Title: Rattus norvegicus Tanc1 (Protein TANC1)

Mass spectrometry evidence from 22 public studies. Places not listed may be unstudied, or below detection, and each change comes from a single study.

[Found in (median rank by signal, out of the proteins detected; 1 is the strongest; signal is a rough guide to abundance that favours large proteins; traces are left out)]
spinal cord: no. 1300 of 6200 (3 studies, 920 to 3400)
hippocampus: no. 1900 of 5600 (3 studies, 1700 to 2300)
cerebellum molecular layer: no. 2000 of 5100 (1 study)
cerebellar white matter: no. 2100 of 4900 (1 study)
primitive heart tube: no. 2500 of 7100 (1 study)
kidney: no. 2600 of 7600 (2 studies, 1600 to 3600)
cardiomyocytes: no. 1800 of 3500 (2 studies, 690 to 3000)
right atrium: no. 2500 of 5700 (1 study)
left atrium: no. 2600 of 5600 (1 study)
left ventricle: no. 2700 of 5400 (1 study)
right ventricle: no. 2800 of 5300 (1 study)
heart: no. 3100 of 6400 (3 studies, 2100 to 3500)
heart left ventricle: no. 2300 of 3400 (1 study)
submandibular gland: no. 2700 of 4700 (1 study)
glomerulus: no. 3100 of 6200 (1 study)
trigeminal ganglion: no. 3200 of 4800 (1 study)
bone marrow mesenchymal stromal cells: no. 4200 of 7300 (1 study)
heart primordium: no. 4700 of 7200 (1 study)

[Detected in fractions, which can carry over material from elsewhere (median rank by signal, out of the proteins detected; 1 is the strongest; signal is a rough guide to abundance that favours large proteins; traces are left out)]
L6 myoblasts, membranes: no. 1600 of 6200 (1 study)

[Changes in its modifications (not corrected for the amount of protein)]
S129 phosphorylation (Q6F6B3): hyperosmotic stress vs untreated [differentiated rat L6 myotubes]: 5.4× higher (n=3)
S1658 phosphorylation (Q6F6B3): DNP vs untreated [differentiated rat L6 myotubes]: 2.3× lower (n=4)
S1662 phosphorylation (Q6F6B3): DNP vs untreated [differentiated rat L6 myotubes]: 2.2× higher (n=4)
S1662 phosphorylation (Q6F6B3): hyperosmotic stress vs untreated [differentiated rat L6 myotubes]: 2.3× higher (n=3)
S1668 phosphorylation (Q6F6B3): DNP vs untreated [differentiated rat L6 myotubes]: 8.2× higher (n=4)
S1668 phosphorylation (Q6F6B3): aripiprazole vs untreated [differentiated rat L6 myotubes]: quantified only in aripiprazole (n=4)
S1668 phosphorylation (Q6F6B3): hyperosmotic stress vs untreated [differentiated rat L6 myotubes]: 2.9× higher (n=3)
S1671 phosphorylation (Q6F6B3): DNP vs untreated [differentiated rat L6 myotubes]: 8.3× higher (n=4)
S1671 phosphorylation (Q6F6B3): aripiprazole vs untreated [differentiated rat L6 myotubes]: quantified only in aripiprazole (n=4)
S58 phosphorylation (Q6F6B3): hyperosmotic stress vs untreated [differentiated rat L6 myotubes]: 4.9× lower (n=3)
S60 phosphorylation (Q6F6B3): hyperosmotic stress vs untreated [differentiated rat L6 myotubes]: 4.1× lower (n=3)
S64 phosphorylation (Q6F6B3): DNP vs untreated [differentiated rat L6 myotubes]: 2.7× lower (n=4)
S64 phosphorylation (Q6F6B3): aripiprazole vs untreated [differentiated rat L6 myotubes]: 1.8× lower (n=4)